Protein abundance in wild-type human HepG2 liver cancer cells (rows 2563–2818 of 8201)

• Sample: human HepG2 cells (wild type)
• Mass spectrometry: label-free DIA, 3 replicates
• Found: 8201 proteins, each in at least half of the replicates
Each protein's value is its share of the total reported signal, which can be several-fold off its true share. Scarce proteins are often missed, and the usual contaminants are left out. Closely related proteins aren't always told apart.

| symbol | protein | abundance (ppm) |
| --- | --- | --- |
| A0A1W2PRB8 | Cofactor required for Sp1 transcriptional activation subunit 6 | 49 |
| TRIM24 | Transcription intermediary factor 1-alpha | 49 |
| GABARAPL2 | Gamma-aminobutyric acid receptor-associated protein-like 2 | 48 |
| TMEM109 | Voltage-gated monoatomic cation channel TMEM109 | 48 |
| EMC8 | ER membrane protein complex subunit 8 | 48 |
| DBN1 | Drebrin | 48 |
| RETSAT | All-trans-retinol 13,14-reductase | 48 |
| LARP4B | La-related protein 4B | 48 |
| CXXC1 | CXXC-type zinc finger protein 1 | 48 |
| KEAP1 | Kelch-like ECH-associated protein 1 | 48 |
| PTTG1IP | Pituitary tumor-transforming gene 1 protein-interacting protein | 48 |
| TBCB | Tubulin-folding cofactor B | 48 |
| IRF2BP1 | Interferon regulatory factor 2-binding protein 1 | 48 |
| TWF1 | Twinfilin-1 | 48 |
| HPCAL1 | Hippocalcin-like protein 1 | 48 |
| OS9 | Protein OS-9 | 48 |
| MTNAP1 | Mitochondrial nucleoid-associated protein 1 | 48 |
| WDFY1 | WD repeat and FYVE domain-containing protein 1 | 48 |
| LAMTOR3 | Ragulator complex protein LAMTOR3 | 48 |
| RIDA | 2-iminobutanoate/2-iminopropanoate deaminase | 48 |
| LUC7L | Putative RNA-binding protein Luc7-like 1 | 48 |
| LLGL1 | Lethal(2) giant larvae protein homolog 1 | 48 |
| RCC1L | RCC1-like G exchanging factor-like protein | 48 |
| MRPL54 | Large ribosomal subunit protein mL54 | 48 |
| C19orf25 | UPF0449 protein C19orf25 | 48 |
| ABLIM1 | Actin-binding LIM protein 1 | 48 |
| GPAM | Glycerol-3-phosphate acyltransferase 1, mitochondrial | 48 |
| CD59 | CD59 glycoprotein | 48 |
| NDUFA12 | NADH dehydrogenase [ubiquinone] 1 alpha subcomplex subunit 12 | 48 |
| DSG2 | Desmoglein-2 | 48 |
| FRAS1 | Extracellular matrix organizing protein FRAS1 | 48 |
| SPDL1 | Protein Spindly | 48 |
| EXOSC2 | Exosome complex component RRP4 | 48 |
| COQ8A | Atypical kinase COQ8A, mitochondrial | 48 |
| EXOC3 | Exocyst complex component 3 | 48 |
| TOP2B | DNA topoisomerase 2-beta | 48 |
| NUP85 | Nuclear pore complex protein Nup85 | 48 |
| RFK | Riboflavin kinase | 48 |
| FIP1L1 | Pre-mRNA 3'-end-processing factor FIP1 | 48 |
| NELFCD | Negative elongation factor C/D | 48 |
| YIPF4 | Protein YIPF4 | 48 |
| NQO2 | Ribosyldihydronicotinamide dehydrogenase [quinone] | 48 |
| UFM1 | Ubiquitin-fold modifier 1 | 48 |
| PTDSS1 | Phosphatidylserine synthase 1 | 48 |
| TRAM1 | Translocating chain-associated membrane protein 1 | 48 |
| NUDT8 | Mitochondrial coenzyme A diphosphatase NUDT8 | 48 |
| RRP1 | Ribosomal RNA processing protein 1 homolog A | 48 |
| CCDC6 | Coiled-coil domain-containing protein 6 | 48 |
| MRPL20 | Large ribosomal subunit protein bL20m | 48 |
| NOC3L | Nucleolar complex protein 3 homolog | 48 |
| B4E1Z4 | Complement C2 | 48 |
| HSBP1 | Heat shock factor-binding protein 1 | 48 |
| CHIC2 | Cysteine-rich hydrophobic domain-containing protein 2 | 47 |
| FAM120B | Constitutive coactivator of peroxisome proliferator-activated receptor gamma | 47 |
| PLEKHM2 | Pleckstrin homology domain-containing family M member 2 | 47 |
| SRXN1 | Sulfiredoxin-1 | 47 |
| POLR2F | DNA-directed RNA polymerases I, II, and III subunit RPABC2 | 47 |
| GPAA1 | GPI-anchor transamidase component GPAA1 | 47 |
| CMTR1 | Cap-specific mRNA (nucleoside-2'-O-)-methyltransferase 1 | 47 |
| NUBPL | Iron-sulfur cluster transfer protein NUBPL | 47 |
| CSTF2 | Cleavage stimulation factor subunit 2 | 47 |
| CHMP4B | Charged multivesicular body protein 4b | 47 |
| STIM1 | Stromal interaction molecule 1 | 47 |
| POLR1B | DNA-directed RNA polymerase I subunit RPA2 | 47 |
| ORC2 | Origin recognition complex subunit 2 | 47 |
| CHEK2 | Serine/threonine-protein kinase Chk2 | 47 |
| MINPP1 | Multiple inositol polyphosphate phosphatase 1 | 47 |
| PDXP | Chronophin | 47 |
| CDC27 | Cell division cycle protein 27 homolog | 47 |
| PDF | Peptide deformylase, mitochondrial | 47 |
| SPRYD4 | SPRY domain-containing protein 4 | 47 |
| CENPF | Centromere protein F | 47 |
| CTBP1 | C-terminal-binding protein 1 | 47 |
| PPP3CA | Protein phosphatase 3 catalytic subunit alpha | 47 |
| UCHL5 | Ubiquitin carboxyl-terminal hydrolase isozyme L5 | 47 |
| BABAM1 | BRISC and BRCA1-A complex member 1 | 47 |
| CDK5RAP3 | CDK5 regulatory subunit-associated protein 3 | 47 |
| CASP8 | Caspase-8 | 47 |
| PCCA | Propionyl-CoA carboxylase alpha chain, mitochondrial | 47 |
| ATAD3B | ATPase family AAA domain-containing protein 3B | 47 |
| MOV10 | Helicase MOV-10 | 47 |
| CIC | Protein capicua homolog | 47 |
| NUDT15 | Nucleotide triphosphate diphosphatase NUDT15 | 46 |
| PITPNA | Phosphatidylinositol transfer protein alpha isoform | 46 |
| RXRA | Retinoic acid receptor RXR-alpha | 46 |
| NCSTN | Nicastrin | 46 |
| PTRH2 | Peptidyl-tRNA hydrolase 2, mitochondrial | 46 |
| GPX2 | Glutathione peroxidase 2 | 46 |
| SETDB1 | Histone-lysine N-methyltransferase SETDB1 | 46 |
| CWF19L1 | CWF19-like protein 1 | 46 |
| MPHOSPH10 | U3 small nucleolar ribonucleoprotein protein MPP10 | 46 |
| TPMT | Thiopurine S-methyltransferase | 46 |
| EIF2B2 | Translation initiation factor eIF2B subunit beta | 46 |
| MKRN2 | E3 ubiquitin-protein ligase makorin-2 | 46 |
| ALCAM | CD166 antigen | 46 |
| ASDURF | ASNSD1 upstream open reading frame protein | 46 |
| RBM28 | RNA-binding protein 28 | 46 |
| FKBP7 | Peptidyl-prolyl cis-trans isomerase FKBP7 | 46 |
| AK6 | Adenylate kinase isoenzyme 6 | 46 |
| SH3TC1 | SH3 domain and tetratricopeptide repeat-containing protein 1 | 46 |
| NUBP2 | Cytosolic Fe-S cluster assembly factor NUBP2 | 46 |
| FMO5 | Flavin-containing monooxygenase 5 | 46 |
| UFC1 | Ubiquitin-fold modifier-conjugating enzyme 1 | 46 |
| ANLN | Anillin | 46 |
| COQ8B | Atypical kinase COQ8B, mitochondrial | 46 |
| SRSF4 | Serine/arginine-rich splicing factor 4 | 46 |
| SCAMP2 | Secretory carrier-associated membrane protein 2 | 46 |
| SLC39A4 | Zinc transporter ZIP4 | 46 |
| BCKDHB | 2-oxoisovalerate dehydrogenase subunit beta, mitochondrial | 46 |
| MRPS21 | Small ribosomal subunit protein bS21m | 46 |
| NPC1 | NPC intracellular cholesterol transporter 1 | 46 |
| PEX3 | Peroxisomal biogenesis factor 3 | 46 |
| PNKD | Probable thioesterase PNKD | 46 |
| EFHD2 | EF-hand domain-containing protein D2 | 46 |
| COPS5 | COP9 signalosome complex subunit 5 | 46 |
| CMTM3 | CKLF-like MARVEL transmembrane domain-containing protein 3 | 46 |
| TGFBRAP1 | Transforming growth factor-beta receptor-associated protein 1 | 46 |
| ORC5 | Origin recognition complex subunit 5 | 46 |
| ANXA2 | Annexin A2 | 46 |
| MRPL22 | Large ribosomal subunit protein uL22m | 46 |
| UQCC1 | Ubiquinol-cytochrome c reductase complex assembly factor 1 | 45 |
| SH3BGRL2 | SH3 domain-binding glutamic acid-rich-like protein 2 | 45 |
| HCCS | Holocytochrome c-type synthase | 45 |
| RBM22 | Pre-mRNA-splicing factor RBM22 | 45 |
| PAAF1 | Proteasomal ATPase-associated factor 1 | 45 |
| HUWE1 | E3 ubiquitin-protein ligase HUWE1 | 45 |
| TGFB1 | Transforming growth factor beta-1 proprotein | 45 |
| HSD17B7 | 3-keto-steroid reductase/17-beta-hydroxysteroid dehydrogenase 7 | 45 |
| ASF1B | Histone chaperone ASF1B | 45 |
| SEMA4G | Semaphorin-4G | 45 |
| MTA2 | Metastasis-associated protein MTA2 | 45 |
| RAB4A | Ras-related protein Rab-4A | 45 |
| LPP | Lipoma-preferred partner | 45 |
| DNPH1 | 5-hydroxymethyl-dUMP N-hydrolase | 45 |
| EXOC1 | Exocyst complex component 1 | 45 |
| TRIP12 | E3 ubiquitin-protein ligase | 45 |
| ANKRD54 | Ankyrin repeat domain-containing protein 54 | 45 |
| SARS2 | Serine--tRNA ligase, mitochondrial | 45 |
| FAM114A1 | Protein NOXP20 | 45 |
| CWC22 | Pre-mRNA-splicing factor CWC22 homolog | 45 |
| NADK2 | NAD kinase 2, mitochondrial | 45 |
| KIF7 | Kinesin-like protein KIF7 | 45 |
| AP2A2 | AP-2 complex subunit alpha-2 | 45 |
| AKIRIN2 | Akirin-2 | 45 |
| MRPS31 | Small ribosomal subunit protein mS31 | 45 |
| RPIA | Ribose-5-phosphate isomerase | 45 |
| SLC29A1 | Equilibrative nucleoside transporter 1 | 45 |
| MRPS5 | Small ribosomal subunit protein uS5m | 45 |
| DPY30 | Protein dpy-30 homolog | 45 |
| PHF2 | Lysine-specific demethylase PHF2 | 45 |
| MT-ND1 | NADH-ubiquinone oxidoreductase chain 1 | 45 |
| ILKAP | Integrin-linked kinase-associated serine/threonine phosphatase 2C | 45 |
| NT5DC2 | 5'-nucleotidase domain-containing protein 2 | 45 |
| C4BPB | C4b-binding protein beta chain | 44 |
| DYNLL2 | Dynein light chain 2, cytoplasmic | 44 |
| NDUFAF7 | Protein arginine methyltransferase NDUFAF7, mitochondrial | 44 |
| MFN1 | Mitofusin-1 | 44 |
| CETN2 | Centrin-2 | 44 |
| JMJD6 | Bifunctional arginine demethylase and lysyl-hydroxylase JMJD6 | 44 |
| RHEB | GTP-binding protein Rheb | 44 |
| PDCD10 | Programmed cell death protein 10 | 44 |
| POGLUT3 | Protein O-glucosyltransferase 3 | 44 |
| EXOSC9 | Exosome complex component RRP45 | 44 |
| ERLEC1 | Endoplasmic reticulum lectin 1 | 44 |
| TIGAR | Fructose-2,6-bisphosphatase TIGAR | 44 |
| MAP3K4 | Mitogen-activated protein kinase kinase kinase 4 | 44 |
| TTC27 | Tetratricopeptide repeat protein 27 | 44 |
| MRPS15 | Small ribosomal subunit protein uS15m | 44 |
| SNW1 | SNW domain-containing protein 1 | 44 |
| RAP1B | Ras-related protein Rap-1b | 44 |
| BIRC6 | Dual E2 ubiquitin-conjugating enzyme/E3 ubiquitin-protein ligase BIRC6 | 44 |
| PPP1R12A | Protein phosphatase 1 regulatory subunit 12A | 44 |
| LLPH | Protein LLP homolog | 44 |
| RABGGTB | Geranylgeranyl transferase type-2 subunit beta | 44 |
| IK | Protein Red | 44 |
| CEMIP | Cell migration-inducing and hyaluronan-binding protein | 44 |
| VPS4B | Vacuolar protein sorting-associated protein 4B | 44 |
| PPIP5K2 | Inositol hexakisphosphate and diphosphoinositol-pentakisphosphate kinase | 44 |
| PDE8A | High affinity cAMP-specific and IBMX-insensitive 3',5'-cyclic phosphodiesterase 8A | 44 |
| WBP11 | WW domain-binding protein 11 | 44 |
| SWAP70 | Switch-associated protein 70 | 44 |
| UBR3 | E3 ubiquitin-protein ligase UBR3 | 44 |
| NPLOC4 | Nuclear protein localization protein 4 homolog | 44 |
| CHD8 | Chromodomain-helicase-DNA-binding protein 8 | 44 |
| SETX | Probable helicase senataxin | 44 |
| DTD1 | D-aminoacyl-tRNA deacylase 1 | 44 |
| TSR2 | Pre-rRNA-processing protein TSR2 homolog | 44 |
| C9orf40 | Uncharacterized protein C9orf40 | 44 |
| GLRX | Glutaredoxin-1 | 44 |
| ORC4 | Origin recognition complex subunit 4 | 44 |
| METTL3 | N(6)-adenosine-methyltransferase catalytic subunit METTL3 | 44 |
| PURA | Transcriptional activator protein Pur-alpha | 44 |
| POP4 | Ribonuclease P protein subunit p29 | 44 |
| PSMG1 | Proteasome assembly chaperone 1 | 44 |
| ATAD2B | ATPase family AAA domain-containing protein 2B | 44 |
| FBXO7 | F-box only protein 7 | 44 |
| CTDSP1 | protein-serine/threonine phosphatase | 44 |
| RTCA | RNA 3'-terminal phosphate cyclase | 43 |
| PUS1 | Pseudouridylate synthase 1 homolog | 43 |
| CEPT1 | Choline/ethanolaminephosphotransferase 1 | 43 |
| ZSWIM8 | Zinc finger SWIM-type containing 8 | 43 |
| MT-ND5 | NADH-ubiquinone oxidoreductase chain 5 | 43 |
| QTRT1 | Queuine tRNA-ribosyltransferase catalytic subunit 1 | 43 |
| ACADS | Short-chain specific acyl-CoA dehydrogenase, mitochondrial | 43 |
| CNNM3 | Metal transporter CNNM3 | 43 |
| LARS2 | Leucine--tRNA ligase, mitochondrial | 43 |
| TCF25 | Ribosome quality control complex subunit TCF25 | 43 |
| PRKCA | Protein kinase C alpha type | 43 |
| ARL3 | ADP-ribosylation factor-like protein 3 | 43 |
| TIPRL | TIP41-like protein | 43 |
| FKBP5 | Peptidyl-prolyl cis-trans isomerase FKBP5 | 43 |
| ANAPC1 | Anaphase-promoting complex subunit 1 | 43 |
| PRNP | Major prion protein | 43 |
| RNF214 | RING finger protein 214 | 43 |
| BLVRB | Flavin reductase (NADPH) | 43 |
| TTC1 | Tetratricopeptide repeat protein 1 | 43 |
| TPP2 | Tripeptidyl-peptidase 2 | 43 |
| TACO1 | Translational activator of cytochrome c oxidase 1 | 43 |
| FBXO22 | F-box only protein 22 | 43 |
| PPP6C | Serine/threonine-protein phosphatase 6 catalytic subunit | 43 |
| PRPF38A | Pre-mRNA-splicing factor 38A | 43 |
| PWP2 | Periodic tryptophan protein 2 homolog | 43 |
| CUL2 | Cullin-2 | 43 |
| NSUN4 | 5-cytosine rRNA methyltransferase NSUN4 | 43 |
| M6PR | Cation-dependent mannose-6-phosphate receptor | 43 |
| LRP4 | Low-density lipoprotein receptor-related protein 4 | 43 |
| DMD | Dystrophin | 43 |
| MOB4 | MOB-like protein phocein | 43 |
| SMARCA4 | SWI/SNF-related matrix-associated actin-dependent regulator of chromatin subfamily A member 4 | 43 |
| DDX52 | Probable ATP-dependent RNA helicase DDX52 | 43 |
| RPA2 | Replication protein A 32 kDa subunit | 43 |
| KPNA1 | Importin subunit alpha-5 | 43 |
| ACOT13 | Acyl-coenzyme A thioesterase 13 | 42 |
| DHX16 | Pre-mRNA-splicing factor ATP-dependent RNA helicase DHX16 | 42 |
| RAP2C | Ras-related protein Rap-2c | 42 |
| NOP53 | Ribosome biogenesis protein NOP53 | 42 |
| ARSB | Arylsulfatase B | 42 |
| ATP6V0A1 | V-type proton ATPase 116 kDa subunit a 1 | 42 |
| ARHGEF2 | Rho guanine nucleotide exchange factor 2 | 42 |
| NCOA5 | Nuclear receptor coactivator 5 | 42 |
| CWC15 | Spliceosome-associated protein CWC15 homolog | 42 |
| TRIM71 | E3 ubiquitin-protein ligase TRIM71 | 42 |
| LMAN2L | VIP36-like protein | 42 |
| GOLGB1 | Golgin subfamily B member 1 | 42 |
| VASN | Vasorin | 42 |
| NRDE2 | Nuclear exosome regulator NRDE2 | 42 |
| KYNU | Kynureninase | 42 |
| PPM1A | Protein phosphatase 1A | 42 |
| CAD | Multifunctional protein CAD | 42 |
| KPNA6 | Importin subunit alpha-7 | 42 |
| PRKCD | Protein kinase C delta type | 42 |
| UBE4A | Ubiquitin conjugation factor E4 A | 42 |
| MMS22L | Protein MMS22-like | 42 |
| EXOC6B | Exocyst complex component 6B | 42 |
| ABHD12 | Lysophosphatidylserine lipase ABHD12 | 42 |
| EIF2B4 | Translation initiation factor eIF2B subunit delta | 42 |